**Mouse liver metabolites after hepatocyte-specific Cox10 deletion compared with floxed controls**

Adult Cox10-floxed mice were given an AAV to delete Cox10 in hepatocytes, and floxed mice without the deletion served as controls. Cox10 carries out the first step in making heme A, a cofactor that complex IV (cytochrome c oxidase) needs in order to pass electrons to oxygen. Losing it cripples the last step of the respiratory chain. Livers were taken eight weeks after injection for untargeted metabolite profiling.

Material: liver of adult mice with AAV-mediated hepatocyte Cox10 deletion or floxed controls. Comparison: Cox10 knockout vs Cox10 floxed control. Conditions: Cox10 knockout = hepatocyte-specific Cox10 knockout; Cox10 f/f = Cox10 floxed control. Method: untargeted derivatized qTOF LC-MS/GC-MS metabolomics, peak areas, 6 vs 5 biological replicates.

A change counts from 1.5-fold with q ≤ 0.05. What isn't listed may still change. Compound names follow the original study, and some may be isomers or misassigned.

Of 257 compounds compared, 31 were higher and 14 lower in “Cox10 knockout” than in “Cox10 f/f”.

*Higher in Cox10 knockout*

| Name | Fold change | Replicates agreeing |
| --- | --- | --- |
| 3alpha,7alpha-Dihydroxy-12-oxo-5beta-cholanoic acid | 140× | 6/6 |
| Ursocholic acid | 85× | 6/6 |
| Cholic acid | 60× | 6/6 |
| Murideoxycholic acid | 55× | 6/6 |
| Ursodeoxycholic acid | 53× | 6/6 |
| Deoxycholic acid | 41× | 6/6 |
| Hyodeoxycholic acid | 40× | 6/6 |
| Muricholic acid | 37× | 6/6 |
| CAR 14:0 | 32× | 6/6 |
| Chenodeoxycholic acid | 31× | 6/6 |
| CAR 16:0 | 20× | 6/6 |
| CAR 18:1 | 16× | 6/6 |
| CAR 18:0 | 11× | 6/6 |
| 7alpha-Hydroxy-3-oxo-4-cholestenoic acid | 8.9× | 6/6 |
| CAR 16:0;OH | 7.5× | 6/6 |
| Acetoin | 5.5× | 6/6 |
| Glutaric acid | 5.2× | 6/6 |
| Linoleic acid | 3.9× | 6/6 |
| CAR 12:1 | 3.6× | 6/6 |
| N-Formylmethionine | 3.6× | 6/6 |
| Thiamine monophosphate | 3.2× | 6/6 |
| Hypoxanthine | 2.7× | 5/6 |
| CAR 10:0 | 2.3× | 6/6 |
| Diaminopimelic acid | 2.2× | 6/6 |
| 2-Hydroxyglutaric acid | 2× | 6/6 |
| Homogentisic acid | 2× | 6/6 |
| 3,4-Dihydroxyphenylacetic acid | 1.8× | 6/6 |
| Nicotinamide mononucleotide | 1.8× | 6/6 |
| Acetoacetic acid | 1.7× | 6/6 |
| Phosphoethanolamine | 1.5× | 6/6 |
| Inosine | 1.5× | 6/6 |

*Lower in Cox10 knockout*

| Name | Fold change | Replicates agreeing |
| --- | --- | --- |
| Guanidinosuccinic acid | 8.5× | 6/6 |
| Glucuronolactone | 3× | 6/6 |
| Tetrahydrobiopterin | 2.9× | 6/6 |
| Trigonelline | 2.6× | 6/6 |
| 4-Methylcatechol | 2.5× | 6/6 |
| Pyrocatechol | 2.3× | 6/6 |
| Pyruvic acid | 2.1× | 5/6 |
| Prephenic acid | 2.1× | 4/4 |
| Ascorbic acid | 2× | 6/6 |
| 2-Hydroxybutyric acid | 1.9× | 6/6 |
| Pyridoxal phosphate | 1.9× | 6/6 |
| N-Acetylcysteine | 1.7× | 6/6 |
| CAR 2:0 | 1.7× | 6/6 |
| S-Carboxymethylcysteine | 1.6× | 6/6 |

Unconjugated bile acids rise most, including cholic, chenodeoxycholic, ursodeoxycholic, muricholic and deoxycholic acid, which suggests disturbed bile acid handling. Long-chain acylcarnitines (C14 to C18) also build up, consistent with stalled mitochondrial fatty acid oxidation when the respiratory chain is blocked. Complex IV loss in these livers is accompanied by steatosis and liver damage, so some changes may reflect injury and altered tissue composition rather than direct effects on metabolism.